NCU01249 – Importin subunit alpha in Neurospora crassa [Q1K6K3]

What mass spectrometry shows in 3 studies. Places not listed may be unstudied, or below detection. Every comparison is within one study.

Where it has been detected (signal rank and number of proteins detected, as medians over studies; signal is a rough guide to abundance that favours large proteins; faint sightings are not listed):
- conidia	rank 250 of 3600 (1 study)
- mycelium	rank 360 of 3600 (1 study)
- cultured cells	rank 450 of 3200 (2 studies, 360 to 530)